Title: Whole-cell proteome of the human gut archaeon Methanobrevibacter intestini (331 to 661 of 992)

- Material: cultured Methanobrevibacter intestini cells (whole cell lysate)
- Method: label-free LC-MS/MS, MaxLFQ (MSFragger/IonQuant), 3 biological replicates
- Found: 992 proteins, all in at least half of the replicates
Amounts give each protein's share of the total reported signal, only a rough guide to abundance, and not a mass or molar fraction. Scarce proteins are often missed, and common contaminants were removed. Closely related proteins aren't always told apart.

rank	gene_or_accession	protein_name	share (%)
331	BK798_05395	Nitrate ABC transporter substrate-binding protein	0.048
332	BK798_02415	3-methyl-2-oxobutanoate dehydrogenase subunit VorB	0.048
333	gatA	Glutamyl-tRNA(Gln) amidotransferase subunit A	0.048
334	rpo10	DNA-directed RNA polymerase subunit Rpo10	0.048
335	hisC	Histidinol-phosphate aminotransferase	0.048
336	eif2g	Translation initiation factor 2 subunit gamma	0.047
337	GUT_GENOME218743_00154	Serine--tRNA ligase	0.047
338	METSMIF1_02494	Nitroreductase family protein	0.047
339	nadE	NH(3)-dependent NAD(+) synthetase	0.047
340	dapF	Diaminopimelate epimerase	0.047
341	GUT_GENOME247234_00139	50S ribosomal protein L32e	0.047
342	glmS	Glutamine--fructose-6-phosphate aminotransferase [isomerizing]	0.047
343	METSMIALI_00538	Aminotransferase, class V	0.046
344	BK798_03645	DUF1890 domain-containing protein	0.046
345	atpD	A-type ATP synthase subunit D	0.046
346	ispD	2-C-methyl-D-erythritol 4-phosphate cytidylyltransferase	0.045
347	nusA	Probable transcription termination protein NusA	0.045
348	BK798_07080	Choloylglycine hydrolase	0.045
349	Msm_0846	Uncharacterized Zn-finger protein	0.045
350	thiC	Phosphomethylpyrimidine synthase	0.045
351	asd	Aspartate-semialdehyde dehydrogenase	0.045
352	GUT_GENOME011061_00431	30S ribosomal protein S19	0.044
353	rrp4	Exosome complex component Rrp4	0.044
354	BK798_00870	Pyridine nucleotide-disulfide oxidoreductase	0.044
355	aksA	Homoaconitate hydratase	0.044
356	valS	Valine--tRNA ligase	0.044
357	Msm_1713	Predicted regulatory protein, amino acid-binding ACT domain family	0.043
358	GUT_GENOME135886_01274	4-phosphopantoate--beta-alanine ligase	0.043
359	hemL	Glutamate-1-semialdehyde 2,1-aminomutase	0.043
360	pyrI	Aspartate carbamoyltransferase regulatory chain	0.043
361	GUT_GENOME094686_00819	hypothetical protein	0.043
362	gatE	Glutamyl-tRNA(Gln) amidotransferase subunit E	0.042
363	GUT_GENOME006755_00894	2-oxoglutarate synthase subunit KorB	0.042
364	BK798_02855	Transcriptional regulator	0.042
365	BN522_01127	Uncharacterized protein	0.042
366	Msm_1117	Cobalamin biosynthesis protein N, CobN	0.042
367	METSMIALI_01237	Putative methanogenesis marker protein 11	0.042
368	BK798_06495	TIGR00300 family protein	0.042
369	GUT_GENOME103380_00048	hypothetical protein	0.042
370	Msm_1286	3-octaprenyl-4-hydroxybenzoate carboxy-lyase, UbiD	0.041
371	BK798_02160	Zc3h12a-like ribonuclease	0.041
372	BN522_00588	CRISPR-associated protein TIGR02710 family	0.041
373	purM	Phosphoribosylformylglycinamidine cyclo-ligase	0.041
374	GUT_GENOME117039_01134	hypothetical protein	0.041
375	GUT_GENOME254183_00283	hypothetical protein	0.041
376	cmk	Cytidylate kinase	0.04
377	leuC	3-isopropylmalate dehydratase large subunit	0.04
378	GUT_GENOME235622_00715	Imidazoleglycerol-phosphate dehydratase	0.04
379	BK798_05890	Ferredoxin	0.04
380	BK798_05745	Protein translation factor SUI1 homolog	0.04
381	GUT_GENOME109037_00147	ATP-dependent DNA helicase Hel308	0.04
382	GUT_GENOME052135_00855	hypothetical protein	0.04
383	GUT_GENOME159990_01122	Hypoxanthine/guanine phosphoribosyltransferase	0.039
384	BK798_04450	Thymidylate synthase	0.039
385	pgk	Phosphoglycerate kinase	0.039
386	gatD	Glutamyl-tRNA(Gln) amidotransferase subunit D	0.039
387	GUT_GENOME159741_00442	Bifunctional protein GlmU	0.039
388	Msm_0939	Pyruvate carboxylase, subunit B, PycB	0.039
389	GUT_GENOME048728_00020	hypothetical protein	0.039
390	GUT_GENOME143272_01188	hypothetical protein	0.039
391	GUT_GENOME134692_01000	Glutamate--tRNA ligase	0.039
392	Msm_1192	Aconitase X catalytic domain-containing protein	0.039
393	BK798_04745	Riboflavin synthase	0.038
394	BK798_00725	FMN reductase	0.038
395	BK798_05885	Ferredoxin	0.038
396	GUT_GENOME143257_00884	putative protein	0.038
397	Msm_1714	Coenzyme F390 synthetase	0.038
398	GUT_GENOME003140_00390	hypothetical protein	0.037
399	apgM	2,3-bisphosphoglycerate-independent phosphoglycerate mutase	0.037
400	sucC	Succinate--CoA ligase	0.037
401	pan	Proteasome-activating nucleotidase	0.037
402	GUT_GENOME103991_00663	2-isopropylmalate synthase	0.037
403	BK798_07665	CBS domain-containing protein	0.037
404	nadX	L-aspartate dehydrogenase	0.037
405	BK798_00480	Bacterial Pleckstrin homology domain-containing protein	0.037
406	GUT_GENOME174811_01330	hypothetical protein	0.037
407	spt5	Transcription elongation factor Spt5	0.037
408	GUT_GENOME283326_00884	hypothetical protein	0.036
409	argS	Arginine--tRNA ligase	0.036
410	tgtA	tRNA-guanine(15) transglycosylase	0.036
411	GUT_GENOME048336_00839	hypothetical protein	0.036
412	BK798_04625	ABC transporter ATP-binding protein	0.036
413	BK798_03355	O-acetylhomoserine aminocarboxypropyltransferase	0.036
414	GUT_GENOME005651_00162	Type 2 DNA topoisomerase 6 subunit A	0.035
415	BK798_03745	CoB--CoM heterodisulfide reductase iron-sulfur subunit A	0.035
416	BK798_00630	Deoxyuridine 5'-triphosphate nucleotidohydrolase	0.035
417	BK798_08030	Arsenic-transporting ATPase	0.035
418	BK798_07725	Adhesin	0.035
419	pheT	Phenylalanine--tRNA ligase beta subunit	0.035
420	GUT_GENOME188548_01303	hypothetical protein	0.034
421	Msm_0799	Uncharacterized protein	0.034
422	GUT_GENOME130816_01136	hypothetical protein	0.034
423	GUT_GENOME090576_00951	hypothetical protein	0.034
424	BK798_08710	dTDP-4-dehydrorhamnose reductase	0.034
425	GUT_GENOME076374_00908	Chorismate pyruvate-lyase	0.034
426	rrp42	Exosome complex component Rrp42	0.034
427	BK798_03100	3-hydroxy-3-methylglutaryl coenzyme A reductase	0.034
428	GUT_GENOME092952_01330	hypothetical protein	0.034
429	BK798_06290	Flavodoxin	0.034
430	METSMIF1_03492	Geranylgeranylglyceryl phosphate synthase	0.033
431	Msm_1254	Cobyric acid synthase	0.033
432	BK798_01795	UPF0145 protein BK798_01795	0.033
433	BN522_00660	phosphoglycerate mutase (2,3-diphosphoglycerate-independent)	0.033
434	METSMIALI_01336	Tungsten formylmethanofuran dehydrogenase, subunit E, FwdE	0.033
435	GUT_GENOME055714_01658	Iron-sulfur cluster carrier protein	0.033
436	GUT_GENOME163187_00273	Bifunctional protein GlmU	0.033
437	Msm_0393	Fumarate reductase, iron-sulfur protein	0.033
438	GUT_GENOME183496_01073	Phenylalanine--tRNA ligase beta subunit	0.032
439	hisS	Histidine--tRNA ligase	0.032
440	Msm_0708	DNA-binding protein Msm_0708	0.032
441	rad50	DNA double-strand break repair Rad50 ATPase	0.032
442	BK798_06030	Methanogenesis marker 5 protein	0.032
443	dnaG	DNA primase DnaG	0.032
444	moaC	Probable cyclic pyranopterin monophosphate synthase	0.032
445	Msm_1536	Pleiotropic regulatory protein DegT (PLP-dependent)	0.032
446	Msm_0285	UPF0179 protein Msm_0285	0.031
447	Msm_1302	DUF2264 domain-containing protein	0.031
448	BK798_00975	Adhesin	0.031
449	GUT_GENOME121298_00690	hypothetical protein	0.031
450	GUT_GENOME283665_02325	(R)-citramalate synthase CimA	0.031
451	GUT_GENOME014139_00190	hypothetical protein	0.031
452	GUT_GENOME004870_01393	hypothetical protein	0.031
453	top6B	Type 2 DNA topoisomerase 6 subunit B	0.031
454	GUT_GENOME164142_00502	Glutamate N-acetyltransferase	0.03
455	GUT_GENOME160484_01316	2-phosphoglycerate kinase	0.03
456	pheS	Phenylalanine--tRNA ligase alpha subunit	0.03
457	Msm_0945	Hydrogenase expression/formation protein, HypD	0.03
458	BK798_05945	DUF2096 domain-containing protein	0.03
459	GUT_GENOME236870_01051	Tetrahydromethanopterin S-methyltransferase subunit E	0.03
460	mfnB	(5-formylfuran-3-yl)methyl phosphate synthase	0.029
461	GUT_GENOME161287_00352	Ribonuclease J	0.029
462	BK798_08135	UDP-N-acetylmuramoylalanine--D-glutamate ligase	0.029
463	GUT_GENOME161287_00612	hypothetical protein	0.029
464	GUT_GENOME064289_00196	hypothetical protein	0.029
465	GUT_GENOME163858_01124	putative molybdopterin synthase	0.029
466	purS	Phosphoribosylformylglycinamidine synthase subunit PurS	0.029
467	GUT_GENOME047914_00524	Short chain isoprenyl diphosphate synthase	0.028
468	BK798_00080	Precorrin-2 C(20)-methyltransferase	0.028
469	METSMIF1_03542	Uncharacterized protein	0.028
470	truD	Probable tRNA pseudouridine synthase D	0.028
471	GUT_GENOME103408_00131	DNA-binding protein MutS2	0.028
472	GUT_GENOME163126_00668	Orotate phosphoribosyltransferase	0.028
473	GUT_GENOME148517_01504	Inosine-5'-monophosphate dehydrogenase	0.028
474	BK798_01020	Ribosome biogenesis/translation initiation ATPase RLI	0.028
475	mre11	DNA double-strand break repair protein Mre11	0.028
476	GUT_GENOME052138_00899	ATP phosphoribosyltransferase	0.028
477	GUT_GENOME061699_00535	hypothetical protein	0.028
478	BK798_06165	Thioredoxin	0.027
479	GUT_GENOME043902_01504	hypothetical protein	0.027
480	BK798_08465	3,4-dihydroxy-2-butanone 4-phosphate synthase	0.027
481	GUT_GENOME048279_01124	Bifunctional protein HldE	0.027
482	BK798_02045	DUF1611 domain-containing protein	0.027
483	BK798_06310	Protein BK798_06310	0.027
484	rfcS	Replication factor C small subunit	0.027
485	BK798_06755	2-oxoglutarate ferredoxin oxidoreductase subunit gamma	0.027
486	BK798_04820	Cys-rich peptide, TIGR04165 family	0.027
487	GUT_GENOME161035_00569	hypothetical protein	0.027
488	infB	Probable translation initiation factor IF-2	0.027
489	Msm_1034	DUF2120 domain-containing protein	0.027
490	BK798_08700	DUF2264 domain-containing protein	0.027
491	GUT_GENOME162514_01096	Exosome complex component Csl4	0.026
492	rnj	Ribonuclease J	0.026
493	Msm_0729	Molybdopterin biosynthesis protein, MoeB	0.026
494	GUT_GENOME163051_00704	hypothetical protein	0.026
495	rpl37ae	Large ribosomal subunit protein eL43	0.026
496	pyrB	Aspartate carbamoyltransferase catalytic subunit	0.026
497	GUT_GENOME218272_01190	hypothetical protein	0.026
498	GUT_GENOME197579_00756	Ribonuclease 3	0.025
499	BK798_08525	UPF0147 protein BK798_08525	0.025
500	GUT_GENOME026035_00129	Thiamine-monophosphate kinase	0.025
501	BK798_06010	ABC transporter substrate-binding protein	0.025
502	BK798_03840	PHP domain-containing protein	0.025
503	BK798_01015	Metal-binding protein	0.025
504	GUT_GENOME066684_00429	Tyramine--L-glutamate ligase	0.025
505	GUT_GENOME254183_00398	hypothetical protein	0.025
506	metXA	Homoserine O-acetyltransferase	0.025
507	nac	Nascent polypeptide-associated complex protein	0.025
508	GUT_GENOME212521_00155	hypothetical protein	0.025
509	GUT_GENOME160586_00551	Indolepyruvate oxidoreductase subunit IorA	0.025
510	BK798_05285	Hydrogenase expression/formation protein HypE	0.025
511	GUT_GENOME086463_01068	hypothetical protein	0.025
512	BK798_04905	Uncharacterized protein	0.025
513	BN522_00305	Fumarate hydratase alpha subunit	0.025
514	GUT_GENOME212521_01016	Chaperone protein DnaJ	0.025
515	GUT_GENOME185225_00827	hypothetical protein	0.025
516	BK798_07255	Methanogenesis marker 7 protein	0.024
517	nth	Endonuclease III	0.024
518	GUT_GENOME162009_01329	3-phosphoshikimate 1-carboxyvinyltransferase	0.024
519	BK798_05900	Transglutaminase	0.024
520	Msm_1146	Anthranilate synthase component 1	0.024
521	tpiA	Triosephosphate isomerase	0.024
522	GUT_GENOME143261_00982	Zinc metalloprotease TldD	0.024
523	GUT_GENOME239592_00051	Methanol--corrinoid protein	0.024
524	GUT_GENOME012531_01149	hypothetical protein	0.024
525	Msm_0569	Phosphate transport system regulator-like protein, PhoU	0.024
526	BK798_03920	Iron-sulfur cluster carrier protein	0.024
527	BK798_08295	Acetolactate synthase small subunit	0.024
528	GUT_GENOME192598_01480	hypothetical protein	0.023
529	BK798_00785	Gamma carbonic anhydrase family protein	0.023
530	GUT_GENOME161291_01048	hypothetical protein	0.023
531	METSMIALI_00496	PQQ enzyme repeat protein	0.023
532	cbiA	Cobyrinate a,c-diamide synthase	0.023
533	GUT_GENOME253723_00704	putative protein	0.023
534	METSMIF1_02369	Putative adenylyl cyclase CyaB	0.023
535	GUT_GENOME014948_00170	Tryptophan synthase beta chain	0.023
536	egsA	Glycerol-1-phosphate dehydrogenase	0.023
537	BK798_03915	Pyridine nucleotide-disulfide oxidoreductase	0.023
538	prf1	Peptide chain release factor subunit 1	0.023
539	dcd	dCTP deaminase, dUMP-forming	0.023
540	Msm_0218	Iron dependent transcriptional regulator (Fe2+-binding)	0.022
541	GUT_GENOME061699_01535	hypothetical protein	0.022
542	BK798_00165	peptidylprolyl isomerase	0.022
543	rtcB	tRNA-splicing ligase RtcB	0.022
544	METSMIF1_02965	Glycosyltransferase, group 1 family protein	0.022
545	Msm_0797	Archaeosine tRNA-ribosyltransferase	0.022
546	ribH	6,7-dimethyl-8-ribityllumazine synthase	0.022
547	BK798_05050	uroporphyrinogen-III C-methyltransferase	0.022
548	BK798_03175	DUF202 domain-containing protein	0.022
549	Msm_0183	RNA-binding protein, PUA domain family	0.022
550	BK798_01835	Peptidase	0.021
551	BK798_08280	UPF0285 protein BK798_08280	0.021
552	GUT_GENOME020752_00222	Ketoisovalerate oxidoreductase subunit VorC	0.021
553	Msm_0101	Precorrin-3 methylase, CbiF	0.021
554	GUT_GENOME088914_00767	hypothetical protein	0.021
555	Msm_1160	Nitrogenase molybdenum-iron protein, NifD	0.021
556	srp54	Signal recognition particle 54 kDa protein	0.021
557	GUT_GENOME041778_00381	Phosphoribosyl-ATP pyrophosphatase	0.021
558	GUT_GENOME011061_01217	hypothetical protein	0.021
559	GUT_GENOME163007_00730	hypothetical protein	0.021
560	BK798_01270	Dihydropteroate synthase	0.021
561	cobQ	Probable cobyric acid synthase	0.021
562	BK798_04770	Orotidine 5'-phosphate decarboxylase	0.021
563	BK798_08585	Sirohydrochlorin cobaltochelatase	0.021
564	GUT_GENOME001950_01117	hypothetical protein	0.021
565	BK798_01870	V-type ATP synthase subunit H	0.021
566	BK798_06940	Copper-binding protein	0.021
567	dapA	4-hydroxy-tetrahydrodipicolinate synthase	0.02
568	Msm_0467	Lactaldehyde dehydrogenase	0.02
569	BN522_01066	Hydrogenase expression/formation protein HypE	0.02
570	GUT_GENOME012603_00569	hypothetical protein	0.02
571	GUT_GENOME163671_00804	hypothetical protein	0.02
572	BK798_03880	RNA 2',3'-cyclic phosphodiesterase	0.02
573	Msm_0767	Selenocysteine synthase, SelA	0.02
574	GUT_GENOME161291_01080	ORC1-type DNA replication protein 2	0.02
575	trpD	Anthranilate phosphoribosyltransferase	0.02
576	GUT_GENOME162009_00254	hypothetical protein	0.02
577	METSMIF1_03434	2,5-diamino-6-ribosylamino-4(3H)-pyrimidinone 5'-phosphate reductase	0.02
578	rrp41	Exosome complex component Rrp41	0.019
579	BK798_08510	DUF2299 domain-containing protein	0.019
580	BK798_00720	Probable S-methyl-5'-thioinosine phosphorylase	0.019
581	BK798_07770	Coenzyme F420-reducing hydrogenase, FrhD protein	0.019
582	BK798_01850	Nitroreductase	0.019
583	glmM	Probable phosphoglucosamine mutase	0.019
584	BK798_04695	Probable Brix domain-containing ribosomal biogenesis protein	0.019
585	GUT_GENOME019331_00579	Nucleoside triphosphatase NudI	0.019
586	BK798_06790	tRNA (cytidine(56)-2'-O)-methyltransferase	0.019
587	GUT_GENOME229353_00221	hypothetical protein	0.019
588	GUT_GENOME161232_00449	hypothetical protein	0.019
589	pgk2	2-phosphoglycerate kinase	0.019
590	uppS	Tritrans,polycis-undecaprenyl-diphosphate synthase (geranylgeranyl-diphosphate specific)	0.019
591	BK798_07745	Uncharacterized protein	0.019
592	GUT_GENOME143267_01616	hypothetical protein	0.019
593	GUT_GENOME071408_01121	Isopentenyl-diphosphate delta-isomerase	0.019
594	BN522_01317	F420-0:gamma-glutamyl ligase CofE	0.019
595	Msm_0376	Alcohol dehydrogenase (Zinc-binding), GroES-like protein	0.019
596	GUT_GENOME193975_00639	hypothetical protein	0.019
597	GUT_GENOME129791_01031	putative protein	0.018
598	GUT_GENOME021825_00222	hypothetical protein	0.018
599	GUT_GENOME258129_00828	hypothetical protein	0.018
600	Msm_0788	Aminotransferase	0.018
601	BK798_07680	PurE domain-containing protein	0.018
602	dadD	5'-deoxyadenosine deaminase	0.018
603	GUT_GENOME062449_01272	Phosphoribosylformylglycinamidine synthase subunit PurQ	0.018
604	GUT_GENOME048694_01385	hypothetical protein	0.018
605	argB	Acetylglutamate kinase	0.018
606	METSMIALI_00288	Putative methanogenesis marker 16 metalloprotein	0.018
607	GUT_GENOME269779_01231	hypothetical protein	0.017
608	BK798_07930	Uncharacterized protein	0.017
609	BK798_04615	Ferredoxin	0.017
610	BK798_01310	6-phosphogluconate dehydrogenase	0.017
611	BK798_02225	Tributyrin esterase	0.017
612	pyrD	Dihydroorotate dehydrogenase	0.017
613	aroC	Chorismate synthase	0.017
614	Msm_0129	Nicotinamide-nucleotide adenylyltransferase	0.017
615	Msm_1417	Ribonuclease R winged-helix domain protein	0.017
616	BK798_02230	Archaeal glutamate synthase	0.017
617	BK798_05790	RNA-binding protein	0.017
618	rps11	Small ribosomal subunit protein uS11	0.017
619	Msm_0853	UDP-N-acetylglucosamine 2-epimerase, WecB	0.017
620	METSMIF1_02270	Polymorphic outer membrane protein repeat (3 repeats)	0.017
621	purE	N5-carboxyaminoimidazole ribonucleotide mutase	0.017
622	secY	Protein translocase subunit SecY	0.017
623	Msm_0307	Sugar kinase (Ribokinase/pfkB superfamily)	0.017
624	GUT_GENOME090436_01249	hypothetical protein	0.017
625	BK798_01530	Cobalamin-binding protein	0.017
626	GUT_GENOME157820_00961	Diphthine synthase	0.017
627	BK798_02295	Uncharacterized protein	0.017
628	BK798_08550	Precorrin-3B C(17)-methyltransferase	0.017
629	BK798_01950	H/ACA RNA-protein complex component Gar1	0.016
630	METSMIF1_03490	DNA helicase	0.016
631	BK798_06470	GTP-binding protein	0.016
632	GUT_GENOME161705_00806	Glyceraldehyde 3-phosphate phosphatase	0.016
633	BK798_03090	Uncharacterized protein	0.016
634	eif6	Translation initiation factor 6	0.016
635	GUT_GENOME001950_00065	hypothetical protein	0.016
636	METSMIALI_00256	Mur ligase middle domain protein	0.016
637	hisI	Phosphoribosyl-AMP cyclohydrolase	0.016
638	METSMIALI_01372	GTP-binding protein	0.016
639	BK798_04500	DUF4013 domain-containing protein	0.016
640	GUT_GENOME104260_00036	Ubiquinone/menaquinone biosynthesis C-methyltransferase UbiE	0.016
641	GUT_GENOME218272_00054	hypothetical protein	0.016
642	trpS	Tryptophan--tRNA ligase	0.016
643	BK798_02845	Cysteine synthase A	0.016
644	aroE	Shikimate dehydrogenase (NADP(+))	0.016
645	Msm_0135	Coenzyme F420-reducing hydrogenase, beta subunit	0.015
646	hisA	1-(5-phosphoribosyl)-5-[(5-phosphoribosylamino)methylideneamino] imidazole-4-carboxamide isomerase	0.015
647	GUT_GENOME086148_00401	Ribosome-binding ATPase YchF	0.015
648	Msm_0491	Nicotinate-nucleotide pyrophosphorylase [carboxylating]	0.015
649	BK798_07265	2-phosphosulfolactate phosphatase	0.015
650	METSMIALI_00778	TldD/PmbA family protein	0.015
651	Msm_1303	UDP-N-acetyl-D-mannosamine dehydrogenase	0.015
652	BK798_08175	UPF0284 protein BK798_08175	0.015
653	GUT_GENOME161632_01115	hypothetical protein	0.015
654	METSMIALI_00106	Uncharacterized protein	0.015
655	BK798_04925	Nitroreductase	0.015
656	BK798_01575	Phosphoesterase	0.015
657	pfdB	Prefoldin subunit beta	0.015
658	truB	Probable tRNA pseudouridine synthase B	0.015
659	BK798_02530	Energy-converting hydrogenase A, subunit R	0.015
660	BK798_07365	Dihydroorotate dehydrogenase electron transfer subunit	0.015
661	GUT_GENOME006755_00559	Amidophosphoribosyltransferase	0.015